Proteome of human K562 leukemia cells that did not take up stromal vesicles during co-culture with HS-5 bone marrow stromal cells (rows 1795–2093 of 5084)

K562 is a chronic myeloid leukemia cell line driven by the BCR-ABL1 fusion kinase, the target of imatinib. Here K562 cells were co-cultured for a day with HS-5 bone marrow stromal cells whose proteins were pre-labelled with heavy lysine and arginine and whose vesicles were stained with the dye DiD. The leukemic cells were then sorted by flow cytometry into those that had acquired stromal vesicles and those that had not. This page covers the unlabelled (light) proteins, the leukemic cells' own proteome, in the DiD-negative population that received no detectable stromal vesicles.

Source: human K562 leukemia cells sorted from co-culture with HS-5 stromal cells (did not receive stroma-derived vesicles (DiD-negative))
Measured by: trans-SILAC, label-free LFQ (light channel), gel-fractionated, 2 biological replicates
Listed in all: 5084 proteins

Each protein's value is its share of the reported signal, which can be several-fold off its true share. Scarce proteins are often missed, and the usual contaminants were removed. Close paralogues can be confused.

| Rank | Gene name | Description | Amount (ppm) | Detected in |
| --- | --- | --- | --- | --- |
| 1795 | CAPZA2 | F-actin-capping protein subunit alpha-2 | 57 | 2/2 |
| 1796 | GPAT4 | Glycerol-3-phosphate acyltransferase 4 | 56 | 2/2 |
| 1797 | SUGT1 | Protein SGT1 homolog | 56 | 2/2 |
| 1798 | DNAJB1 | DnaJ homolog subfamily B member 1 | 56 | 2/2 |
| 1799 | FNTA | Protein farnesyltransferase/geranylgeranyltransferase type-1 subunit alpha | 56 | 2/2 |
| 1800 | SLC25A4 | ADP/ATP translocase 1 | 56 | 2/2 |
| 1801 | FASTKD5 | FAST kinase domain-containing protein 5, mitochondrial | 56 | 2/2 |
| 1802 | STXBP3 | Syntaxin-binding protein 3 | 56 | 2/2 |
| 1803 | TIAL1 | Nucleolysin TIAR | 56 | 2/2 |
| 1804 | GNA13 | Guanine nucleotide-binding protein subunit alpha-13 | 56 | 2/2 |
| 1805 | SYNE1 | Nesprin-1 | 56 | 1/2 |
| 1806 | ADK | Adenosine kinase | 56 | 2/2 |
| 1807 | AFDN | Afadin | 56 | 2/2 |
| 1808 | EIF2B5 | Translation initiation factor eIF2B subunit epsilon | 55 | 2/2 |
| 1809 | IMPDH1 | Inosine-5'-monophosphate dehydrogenase 1 | 55 | 2/2 |
| 1810 | PPP2R5A | Serine/threonine-protein phosphatase 2A 56 kDa regulatory subunit alpha isoform | 55 | 2/2 |
| 1811 | SCARB2 | Lysosome membrane protein 2 | 55 | 2/2 |
| 1812 | RIPK1 | Receptor-interacting serine/threonine-protein kinase 1 | 55 | 2/2 |
| 1813 | EEF1B2 | Elongation factor 1-beta | 55 | 2/2 |
| 1814 | CPSF6 | Cleavage and polyadenylation specificity factor subunit 6 | 55 | 2/2 |
| 1815 | MRPL21 | Large ribosomal subunit protein bL21m | 55 | 2/2 |
| 1816 | GBF1 | Golgi-specific brefeldin A-resistance guanine nucleotide exchange factor 1 | 55 | 2/2 |
| 1817 | VAMP8 | Vesicle-associated membrane protein 8 | 55 | 2/2 |
| 1818 | VAMP2 | Vesicle-associated membrane protein 2 | 55 | 2/2 |
| 1819 | ACIN1 | Apoptotic chromatin condensation inducer 1 | 55 | 2/2 |
| 1820 | GLMN | Glomulin | 55 | 2/2 |
| 1821 | TK1 | Thymidine kinase, cytosolic | 55 | 2/2 |
| 1822 | CHCHD3 | MICOS complex subunit MIC19 | 55 | 2/2 |
| 1823 | GBA1 | Lysosomal acid glucosylceramidase | 55 | 2/2 |
| 1824 | MYADM | Myeloid-associated differentiation marker | 55 | 2/2 |
| 1825 | CHUK | Inhibitor of nuclear factor kappa-B kinase subunit alpha | 55 | 2/2 |
| 1826 | COG4 | Conserved oligomeric Golgi complex subunit 4 | 55 | 2/2 |
| 1827 | RAB21 | Ras-related protein Rab-21 | 55 | 2/2 |
| 1828 | ARID2 | AT-rich interactive domain-containing protein 2 | 54 | 2/2 |
| 1829 | MAU2 | MAU2 chromatid cohesion factor homolog | 54 | 2/2 |
| 1830 | RANBP3 | Ran-binding protein 3 | 54 | 2/2 |
| 1831 | EPB41L2 | Band 4.1-like protein 2 | 54 | 2/2 |
| 1832 | RICTOR | Rapamycin-insensitive companion of mTOR | 54 | 2/2 |
| 1833 | THOC6 | THO complex subunit 6 | 54 | 2/2 |
| 1834 | SEPTIN5 | Septin-5 | 54 | 2/2 |
| 1835 | MRPL39 | Large ribosomal subunit protein mL39 | 54 | 2/2 |
| 1836 | DHPS | Deoxyhypusine synthase | 54 | 2/2 |
| 1837 | DHX36 | ATP-dependent DNA/RNA helicase DHX36 | 54 | 2/2 |
| 1838 | SSR3 | Translocon-associated protein subunit gamma | 54 | 2/2 |
| 1839 | SDCBP | Syntenin-1 | 54 | 2/2 |
| 1840 | IQGAP2 | Ras GTPase-activating-like protein IQGAP2 | 54 | 2/2 |
| 1841 | NCDN | Neurochondrin | 53 | 2/2 |
| 1842 | PRKAA1 | 5'-AMP-activated protein kinase catalytic subunit alpha-1 | 53 | 2/2 |
| 1843 | CRNKL1 | Crooked neck-like protein 1 | 53 | 2/2 |
| 1844 | NDUFB9 | NADH dehydrogenase [ubiquinone] 1 beta subcomplex subunit 9 | 53 | 2/2 |
| 1845 | CTNND1 | Catenin delta-1 | 53 | 2/2 |
| 1846 | SCFD2 | Sec1 family domain-containing protein 2 | 53 | 2/2 |
| 1847 | POFUT1 | GDP-fucose protein O-fucosyltransferase 1 | 53 | 2/2 |
| 1848 | AGTRAP | Type-1 angiotensin II receptor-associated protein | 53 | 2/2 |
| 1849 | PLD1 | Phospholipase D1 | 53 | 2/2 |
| 1850 | ANKRD17 | Ankyrin repeat domain-containing protein 17 | 53 | 2/2 |
| 1851 | GRK2 | Beta-adrenergic receptor kinase 1 | 53 | 2/2 |
| 1852 | CYB5R1 | NADH-cytochrome b5 reductase 1 | 53 | 2/2 |
| 1853 | HP1BP3 | Heterochromatin protein 1-binding protein 3 | 53 | 2/2 |
| 1854 | PGRMC1 | Membrane-associated progesterone receptor component 1 | 53 | 2/2 |
| 1855 | ABCB6 | ATP-binding cassette sub-family B member 6 | 53 | 2/2 |
| 1856 | RHOC | Rho-related GTP-binding protein RhoC | 53 | 2/2 |
| 1857 | PGRMC2 | Membrane-associated progesterone receptor component 2 | 53 | 2/2 |
| 1858 | VPS16 | Vacuolar protein sorting-associated protein 16 homolog | 53 | 2/2 |
| 1859 | SPTLC2 | Serine palmitoyltransferase 2 | 52 | 2/2 |
| 1860 | EDC3 | Enhancer of mRNA-decapping protein 3 | 52 | 2/2 |
| 1861 | YIPF5 | Protein YIPF5 | 52 | 2/2 |
| 1862 | ARHGAP1 | Rho GTPase-activating protein 1 | 52 | 2/2 |
| 1863 | STAT2 | Signal transducer and activator of transcription 2 | 52 | 2/2 |
| 1864 | ACOT9 | Acyl-coenzyme A thioesterase 9, mitochondrial | 52 | 2/2 |
| 1865 | NOP9 | Nucleolar protein 9 | 52 | 2/2 |
| 1866 | SFT2D2 | Vesicle transport protein SFT2B | 52 | 2/2 |
| 1867 | CIAPIN1 | Anamorsin | 52 | 2/2 |
| 1868 | YKT6 | Synaptobrevin homolog YKT6 | 52 | 2/2 |
| 1869 | DNAJB11 | DnaJ homolog subfamily B member 11 | 52 | 2/2 |
| 1870 | NAE1 | NEDD8-activating enzyme E1 regulatory subunit | 51 | 2/2 |
| 1871 | NIPBL | Nipped-B-like protein | 51 | 2/2 |
| 1872 | INTS4 | Integrator complex subunit 4 | 51 | 2/2 |
| 1873 | UBR2 | E3 ubiquitin-protein ligase UBR2 | 51 | 2/2 |
| 1874 | HGH1 | Protein HGH1 homolog | 51 | 2/2 |
| 1875 | THYN1 | Thymocyte nuclear protein 1 | 51 | 2/2 |
| 1876 | SAMHD1 | Deoxynucleoside triphosphate triphosphohydrolase SAMHD1 | 51 | 2/2 |
| 1877 | GPAT3 | Glycerol-3-phosphate acyltransferase 3 | 51 | 2/2 |
| 1878 | DCTN3 | Dynactin subunit 3 | 51 | 2/2 |
| 1879 | APEX1 | DNA repair nuclease/redox regulator APEX1 | 51 | 2/2 |
| 1880 | SRSF9 | Serine/arginine-rich splicing factor 9 | 51 | 2/2 |
| 1881 | INTS9 | Integrator complex subunit 9 | 51 | 2/2 |
| 1882 | BCAT1 | Branched-chain-amino-acid aminotransferase, cytosolic | 51 | 2/2 |
| 1883 | HGS | Hepatocyte growth factor-regulated tyrosine kinase substrate | 51 | 2/2 |
| 1884 | LYPLAL1 | Lysophospholipase-like protein 1 | 51 | 2/2 |
| 1885 | COG7 | Conserved oligomeric Golgi complex subunit 7 | 51 | 2/2 |
| 1886 | ACAD9 | Complex I assembly factor ACAD9, mitochondrial | 51 | 2/2 |
| 1887 | PLAA | Phospholipase A-2-activating protein | 51 | 2/2 |
| 1888 | FKBP1A | Peptidyl-prolyl cis-trans isomerase FKBP1A | 50 | 2/2 |
| 1889 | GPR89A/GPR89B | Golgi pH regulator A | 50 | 2/2 |
| 1890 | FBLL1 | RNA 2'-O-methyltransferase FBLL1 | 50 | 1/2 |
| 1891 | SLC1A4 | Neutral amino acid transporter A | 50 | 2/2 |
| 1892 | USP34 | Ubiquitin carboxyl-terminal hydrolase 34 | 50 | 2/2 |
| 1893 | PRCP | Lysosomal Pro-X carboxypeptidase | 50 | 2/2 |
| 1894 | MRPL27 | Large ribosomal subunit protein bL27m | 50 | 2/2 |
| 1895 | TCEA1 | Transcription elongation factor A protein 1 | 50 | 2/2 |
| 1896 | PCM1 | Pericentriolar material 1 protein | 50 | 2/2 |
| 1897 | SLC35A4 | SLC35A4 upstream open reading frame protein | 50 | 2/2 |
| 1898 | SULT1A1/SULT1A2 | Sulfotransferase 1A1 | 50 | 2/2 |
| 1899 | EPM2AIP1 | EPM2A-interacting protein 1 | 50 | 2/2 |
| 1900 | SPC24 | Kinetochore protein Spc24 | 50 | 2/2 |
| 1901 | FAM98A | Protein FAM98A | 49 | 2/2 |
| 1902 | SLC35F6 | Solute carrier family 35 member F6 | 49 | 2/2 |
| 1903 | POLR2C | DNA-directed RNA polymerase II subunit RPB3 | 49 | 2/2 |
| 1904 | CAPN7 | Calpain-7 | 49 | 2/2 |
| 1905 | RBM25 | RNA-binding protein 25 | 49 | 2/2 |
| 1906 | PGLS | 6-phosphogluconolactonase | 49 | 2/2 |
| 1907 | ADD1 | Alpha-adducin | 49 | 2/2 |
| 1908 | POP1 | Ribonucleases P/MRP protein subunit POP1 | 49 | 2/2 |
| 1909 | IFITM3/IFITM2 | Interferon-induced transmembrane protein 3 | 49 | 2/2 |
| 1910 | CA8 | Carbonic anhydrase-related protein | 49 | 2/2 |
| 1911 | LIG3 | DNA ligase 3 | 49 | 2/2 |
| 1912 | SLC35E1 | Solute carrier family 35 member E1 | 49 | 2/2 |
| 1913 | LCLAT1 | Lysocardiolipin acyltransferase 1 | 48 | 2/2 |
| 1914 | NFS1 | Cysteine desulfurase | 48 | 2/2 |
| 1915 | KYAT3 | Kynurenine--oxoglutarate transaminase 3 | 48 | 2/2 |
| 1916 | ACSM5 | Acyl-coenzyme A synthetase ACSM5, mitochondrial | 48 | 1/2 |
| 1917 | TSG101 | Tumor susceptibility gene 101 protein | 48 | 2/2 |
| 1918 | GALNT5 | Polypeptide N-acetylgalactosaminyltransferase 5 | 48 | 2/2 |
| 1919 | GABARAPL2 | Gamma-aminobutyric acid receptor-associated protein-like 2 | 48 | 2/2 |
| 1920 | WDR4 | tRNA (guanine-N(7)-)-methyltransferase non-catalytic subunit WDR4 | 48 | 2/2 |
| 1921 | BCLAF1 | Bcl-2-associated transcription factor 1 | 48 | 2/2 |
| 1922 | MRPL22 | Large ribosomal subunit protein uL22m | 48 | 2/2 |
| 1923 | POLD2 | DNA polymerase delta subunit 2 | 48 | 2/2 |
| 1924 | CDC37 | Hsp90 co-chaperone Cdc37 | 48 | 2/2 |
| 1925 | NUDCD1 | NudC domain-containing protein 1 | 48 | 2/2 |
| 1926 | VBP1 | Prefoldin subunit 3 | 48 | 2/2 |
| 1927 | MYCBP | c-Myc-binding protein | 48 | 2/2 |
| 1928 | MTRR | Methionine synthase reductase | 48 | 2/2 |
| 1929 | NQO2 | Ribosyldihydronicotinamide dehydrogenase [quinone] | 48 | 2/2 |
| 1930 | TRAPPC11 | Trafficking protein particle complex subunit 11 | 48 | 2/2 |
| 1931 | ORC3 | Origin recognition complex subunit 3 | 48 | 2/2 |
| 1932 | RAB4A | Ras-related protein Rab-4A | 48 | 2/2 |
| 1933 | AP1G2 | AP-1 complex subunit gamma-like 2 | 47 | 2/2 |
| 1934 | CFAP20 | Cilia- and flagella-associated protein 20 | 47 | 2/2 |
| 1935 | PNO1 | RNA-binding protein PNO1 | 47 | 2/2 |
| 1936 | ERGIC1 | Endoplasmic reticulum-Golgi intermediate compartment protein 1 | 47 | 2/2 |
| 1937 | NSA2 | Ribosome biogenesis protein NSA2 homolog | 47 | 2/2 |
| 1938 | SNX9 | Sorting nexin-9 | 47 | 2/2 |
| 1939 | TMEM164 | Transmembrane protein 164 | 47 | 2/2 |
| 1940 | AGPAT5 | 1-acyl-sn-glycerol-3-phosphate acyltransferase epsilon | 47 | 2/2 |
| 1941 | PPIL1 | Peptidyl-prolyl cis-trans isomerase-like 1 | 47 | 2/2 |
| 1942 | ORC5 | Origin recognition complex subunit 5 | 47 | 2/2 |
| 1943 | SDAD1 | Protein SDA1 homolog | 47 | 2/2 |
| 1944 | NIPSNAP3A | Protein NipSnap homolog 3A | 47 | 2/2 |
| 1945 | LSG1 | Large subunit GTPase 1 homolog | 47 | 2/2 |
| 1946 | SRCAP | Helicase SRCAP | 47 | 2/2 |
| 1947 | CWC22 | Pre-mRNA-splicing factor CWC22 homolog | 47 | 2/2 |
| 1948 | RPS21 | Small ribosomal subunit protein eS21 | 47 | 2/2 |
| 1949 | CPSF2 | Cleavage and polyadenylation specificity factor subunit 2 | 47 | 2/2 |
| 1950 | PPP4R1 | Serine/threonine-protein phosphatase 4 regulatory subunit 1 | 47 | 2/2 |
| 1951 | WDHD1 | WD repeat and HMG-box DNA-binding protein 1 | 46 | 2/2 |
| 1952 | SMG1 | Serine/threonine-protein kinase SMG1 | 46 | 2/2 |
| 1953 | TFCP2 | Alpha-globin transcription factor CP2 | 46 | 2/2 |
| 1954 | RAB13 | Ras-related protein Rab-13 | 46 | 2/2 |
| 1955 | UHRF1 | E3 ubiquitin-protein ligase UHRF1 | 46 | 2/2 |
| 1956 | SARS2 | Serine--tRNA ligase, mitochondrial | 46 | 2/2 |
| 1957 | LSM4 | U6 snRNA-associated Sm-like protein LSm4 | 46 | 2/2 |
| 1958 | RDH13 | Retinol dehydrogenase 13 | 46 | 2/2 |
| 1959 | ATP2B1 | Plasma membrane calcium-transporting ATPase 1 | 46 | 2/2 |
| 1960 | GTF3C4 | General transcription factor 3C polypeptide 4 | 46 | 2/2 |
| 1961 | SIDT2 | SID1 transmembrane family member 2 | 46 | 2/2 |
| 1962 | THUMPD3 | tRNA (guanine(6)-N(2))-methyltransferase THUMP3 | 46 | 2/2 |
| 1963 | TFG | Protein TFG | 46 | 2/2 |
| 1964 | SMARCAD1 | SWI/SNF-related matrix-associated actin-dependent regulator of chromatin subfamily A containing DEAD/H box 1 | 45 | 2/2 |
| 1965 | BLM | RecQ-like DNA helicase BLM | 45 | 2/2 |
| 1966 | SLC30A1 | Proton-coupled zinc antiporter SLC30A1 | 45 | 2/2 |
| 1967 | TMEM70 | Transmembrane protein 70, mitochondrial | 45 | 2/2 |
| 1968 | TIMM17B | Mitochondrial import inner membrane translocase subunit Tim17-B | 45 | 2/2 |
| 1969 | SEC24A | Protein transport protein Sec24A | 45 | 2/2 |
| 1970 | ATL2 | Atlastin-2 | 45 | 2/2 |
| 1971 | GTF3C1 | General transcription factor 3C polypeptide 1 | 45 | 2/2 |
| 1972 | MAP3K4 | Mitogen-activated protein kinase kinase kinase 4 | 45 | 2/2 |
| 1973 | CORO1B | Coronin-1B | 45 | 2/2 |
| 1974 | ERCC2 | General transcription and DNA repair factor IIH helicase subunit XPD | 45 | 2/2 |
| 1975 | ZWILCH | Protein zwilch homolog | 45 | 2/2 |
| 1976 | SCRIB | Protein scribble homolog | 45 | 2/2 |
| 1977 | YARS2 | Tyrosine--tRNA ligase, mitochondrial | 45 | 2/2 |
| 1978 | ITGA5 | Integrin alpha-5 | 45 | 2/2 |
| 1979 | MLH1 | DNA mismatch repair protein Mlh1 | 45 | 2/2 |
| 1980 | RABGGTA | Geranylgeranyl transferase type-2 subunit alpha | 44 | 2/2 |
| 1981 | THRAP3 | Thyroid hormone receptor-associated protein 3 | 44 | 2/2 |
| 1982 | PREB | Guanine nucleotide-exchange factor SEC12 | 44 | 2/2 |
| 1983 | SLC25A20 | Mitochondrial carnitine/acylcarnitine carrier protein | 44 | 2/2 |
| 1984 | LRRC47 | Leucine-rich repeat-containing protein 47 | 44 | 2/2 |
| 1985 | AKAP8L | A-kinase anchor protein 8-like | 44 | 2/2 |
| 1986 | ATP6V1E1 | V-type proton ATPase subunit E 1 | 44 | 2/2 |
| 1987 | MAP1LC3B/MAP1LC3B2 | Microtubule-associated protein 1 light chain 3 beta | 44 | 2/2 |
| 1988 | MRPL44 | Large ribosomal subunit protein mL44 | 44 | 2/2 |
| 1989 | DHFR | Dihydrofolate reductase | 44 | 2/2 |
| 1990 | RBM22 | Pre-mRNA-splicing factor RBM22 | 44 | 2/2 |
| 1991 | UPF2 | Regulator of nonsense transcripts 2 | 44 | 2/2 |
| 1992 | ACBD3 | Golgi resident protein GCP60 | 44 | 2/2 |
| 1993 | BAIAP2 | BAR/IMD domain-containing adapter protein 2 | 44 | 2/2 |
| 1994 | FAR1 | Fatty acyl-CoA reductase 1 | 44 | 2/2 |
| 1995 | PEX14 | Peroxisomal membrane protein PEX14 | 44 | 2/2 |
| 1996 | SLC40A1 | Ferroportin | 44 | 2/2 |
| 1997 | SPAG9 | C-Jun-amino-terminal kinase-interacting protein 4 | 44 | 2/2 |
| 1998 | GOLIM4 | Golgi integral membrane protein 4 | 44 | 2/2 |
| 1999 | MRPS23 | Small ribosomal subunit protein mS23 | 44 | 2/2 |
| 2000 | HS2ST1 | Heparan sulfate 2-O-sulfotransferase 1 | 44 | 2/2 |
| 2001 | CLEC16A | Protein CLEC16A | 44 | 2/2 |
| 2002 | CNNM4 | Metal transporter CNNM4 | 44 | 1/2 |
| 2003 | NRBP1 | Nuclear receptor-binding protein | 44 | 2/2 |
| 2004 | AMFR | E3 ubiquitin-protein ligase AMFR | 44 | 2/2 |
| 2005 | ARF6 | ADP-ribosylation factor 6 | 43 | 2/2 |
| 2006 | PRORP | Mitochondrial ribonuclease P catalytic subunit | 43 | 2/2 |
| 2007 | ACSL1 | Long-chain-fatty-acid--CoA ligase 1 | 43 | 2/2 |
| 2008 | PBDC1 | Protein PBDC1 | 43 | 2/2 |
| 2009 | WAPL | Wings apart-like protein homolog | 43 | 2/2 |
| 2010 | MYDGF | Myeloid-derived growth factor | 43 | 2/2 |
| 2011 | EIF1 | Eukaryotic translation initiation factor 1 | 43 | 2/2 |
| 2012 | TOP3A | DNA topoisomerase 3-alpha | 43 | 2/2 |
| 2013 | PPIP5K2 | Inositol hexakisphosphate and diphosphoinositol-pentakisphosphate kinase 2 | 43 | 2/2 |
| 2014 | MRPL9 | Large ribosomal subunit protein bL9m | 43 | 2/2 |
| 2015 | MRPS35 | Small ribosomal subunit protein mS35 | 43 | 2/2 |
| 2016 | NSUN5 | 28S rRNA (cytosine-C(5))-methyltransferase | 43 | 2/2 |
| 2017 | TXLNA | Alpha-taxilin | 43 | 2/2 |
| 2018 | POLA2 | DNA polymerase alpha subunit B | 43 | 2/2 |
| 2019 | DHX38 | Pre-mRNA-splicing factor ATP-dependent RNA helicase PRP16 | 43 | 2/2 |
| 2020 | BCAP29 | B-cell receptor-associated protein 29 | 43 | 2/2 |
| 2021 | PIGK | GPI-anchor transamidase | 43 | 2/2 |
| 2022 | RPAP1 | RNA polymerase II-associated protein 1 | 43 | 2/2 |
| 2023 | CDKAL1 | Threonylcarbamoyladenosine tRNA methylthiotransferase | 43 | 2/2 |
| 2024 | UBE2M | NEDD8-conjugating enzyme Ubc12 | 43 | 2/2 |
| 2025 | SMARCE1 | SWI/SNF-related matrix-associated actin-dependent regulator of chromatin subfamily E member 1 | 43 | 2/2 |
| 2026 | NGLY1 | Peptide-N(4)-(N-acetyl-beta-glucosaminyl)asparagine amidase | 43 | 2/2 |
| 2027 | UBA3 | NEDD8-activating enzyme E1 catalytic subunit | 42 | 2/2 |
| 2028 | ATP7A | Copper-transporting ATPase 1 | 42 | 2/2 |
| 2029 | NDUFA12 | NADH dehydrogenase [ubiquinone] 1 alpha subcomplex subunit 12 | 42 | 2/2 |
| 2030 | OSBP | Oxysterol-binding protein 1 | 42 | 2/2 |
| 2031 | LAMTOR3 | Ragulator complex protein LAMTOR3 | 42 | 2/2 |
| 2032 | RBM15 | RNA-binding protein 15 | 42 | 2/2 |
| 2033 | FAM120A | Constitutive coactivator of PPAR-gamma-like protein 1 | 42 | 2/2 |
| 2034 | LPCAT3 | Lysophospholipid acyltransferase 5 | 42 | 2/2 |
| 2035 | SLC25A12 | Electrogenic aspartate/glutamate antiporter SLC25A12, mitochondrial | 42 | 2/2 |
| 2036 | TMEM14C | Transmembrane protein 14C | 42 | 2/2 |
| 2037 | AURKB | Aurora kinase B | 42 | 2/2 |
| 2038 | MAN1B1 | Endoplasmic reticulum mannosyl-oligosaccharide 1,2-alpha-mannosidase | 42 | 2/2 |
| 2039 | DPAGT1 | UDP-N-acetylglucosamine--dolichyl-phosphate N-acetylglucosaminephosphotransferase | 42 | 2/2 |
| 2040 | GSK3A | Glycogen synthase kinase-3 alpha | 42 | 2/2 |
| 2041 | LACTB2 | Endoribonuclease LACTB2 | 42 | 2/2 |
| 2042 | METTL1 | tRNA (guanine-N(7)-)-methyltransferase | 42 | 2/2 |
| 2043 | DIAPH3 | Protein diaphanous homolog 3 | 42 | 2/2 |
| 2044 | ARAP1 | Arf-GAP with Rho-GAP domain, ANK repeat and PH domain-containing protein 1 | 42 | 2/2 |
| 2045 | PYGL | Glycogen phosphorylase, liver form | 42 | 2/2 |
| 2046 | ADGRE5 | Adhesion G protein-coupled receptor E5 | 42 | 2/2 |
| 2047 | COX15 | Heme A synthase COX15 | 42 | 2/2 |
| 2048 | ARID3A | AT-rich interactive domain-containing protein 3A | 42 | 2/2 |
| 2049 | NCBP2 | Nuclear cap-binding protein subunit 2 | 42 | 2/2 |
| 2050 | AHNAK | Neuroblast differentiation-associated protein AHNAK | 42 | 2/2 |
| 2051 | HEATR5B | HEAT repeat-containing protein 5B | 42 | 2/2 |
| 2052 | SYNE2 | Nesprin-2 | 42 | 2/2 |
| 2053 | HTATSF1 | 17S U2 SnRNP complex component HTATSF1 | 42 | 2/2 |
| 2054 | PTGES3 | Prostaglandin E synthase 3 | 42 | 2/2 |
| 2055 | ARMC8 | Armadillo repeat-containing protein 8 | 42 | 2/2 |
| 2056 | BRI3BP | BRI3-binding protein | 42 | 2/2 |
| 2057 | ERGIC3 | Endoplasmic reticulum-Golgi intermediate compartment protein 3 | 41 | 2/2 |
| 2058 | IKBKB | Inhibitor of nuclear factor kappa-B kinase subunit beta | 41 | 2/2 |
| 2059 | SEC16A | Protein transport protein Sec16A | 41 | 2/2 |
| 2060 | TSFM | Elongation factor Ts, mitochondrial | 41 | 2/2 |
| 2061 | KIF14 | Kinesin-like protein KIF14 | 41 | 2/2 |
| 2062 | TPST2 | Protein-tyrosine sulfotransferase 2 | 41 | 2/2 |
| 2063 | MPC2 | Mitochondrial pyruvate carrier 2 | 41 | 2/2 |
| 2064 | SLC7A1 | High affinity cationic amino acid transporter 1 | 41 | 2/2 |
| 2065 | FRYL | Protein furry homolog-like | 41 | 2/2 |
| 2066 | ATP6V1C1 | V-type proton ATPase subunit C 1 | 41 | 2/2 |
| 2067 | NDUFC2/NDUFC2-KCTD14 | NADH dehydrogenase [ubiquinone] 1 subunit C2 | 41 | 2/2 |
| 2068 | MAP1B | Microtubule-associated protein 1B | 41 | 2/2 |
| 2069 | HEPH | Hephaestin | 41 | 2/2 |
| 2070 | VPS52 | Vacuolar protein sorting-associated protein 52 homolog | 41 | 2/2 |
| 2071 | RBM12B | RNA-binding protein 12B | 41 | 2/2 |
| 2072 | CHAF1B | Chromatin assembly factor 1 subunit B | 41 | 2/2 |
| 2073 | EBNA1BP2 | Probable rRNA-processing protein EBP2 | 41 | 2/2 |
| 2074 | MAN2A1 | Alpha-mannosidase 2 | 41 | 2/2 |
| 2075 | MT-ND4 | NADH-ubiquinone oxidoreductase chain 4 | 40 | 2/2 |
| 2076 | PRRC1 | Protein PRRC1 | 40 | 2/2 |
| 2077 | VPS11 | Vacuolar protein sorting-associated protein 11 homolog | 40 | 2/2 |
| 2078 | SMARCB1 | SWI/SNF-related matrix-associated actin-dependent regulator of chromatin subfamily B member 1 | 40 | 2/2 |
| 2079 | NT5DC1 | 5'-nucleotidase domain-containing protein 1 | 40 | 2/2 |
| 2080 | NCOA2 | Nuclear receptor coactivator 2 | 40 | 1/2 |
| 2081 | VPS36 | Vacuolar protein-sorting-associated protein 36 | 40 | 2/2 |
| 2082 | PFDN2 | Prefoldin subunit 2 | 40 | 2/2 |
| 2083 | TRMT1L | tRNA (guanine(27)-N(2))-dimethyltransferase | 40 | 2/2 |
| 2084 | VPS8 | Vacuolar protein sorting-associated protein 8 homolog | 40 | 2/2 |
| 2085 | SEL1L | Protein sel-1 homolog 1 | 40 | 2/2 |
| 2086 | MRPL47 | Large ribosomal subunit protein uL29m | 40 | 2/2 |
| 2087 | FRRS1 | Ferric-chelate reductase 1 | 40 | 2/2 |
| 2088 | RARS2 | Probable arginine--tRNA ligase, mitochondrial | 40 | 2/2 |
| 2089 | GTPBP10 | GTP-binding protein 10 | 40 | 2/2 |
| 2090 | AARSD1 | Alanyl-tRNA editing protein Aarsd1 | 40 | 2/2 |
| 2091 | ARAP3 | Arf-GAP with Rho-GAP domain, ANK repeat and PH domain-containing protein 3 | 40 | 2/2 |
| 2092 | RGPD3/RGPD4 | RanBP2-like and GRIP domain-containing protein 3 | 40 | 1/2 |
| 2093 | TFB1M | Dimethyladenosine transferase 1, mitochondrial | 40 | 2/2 |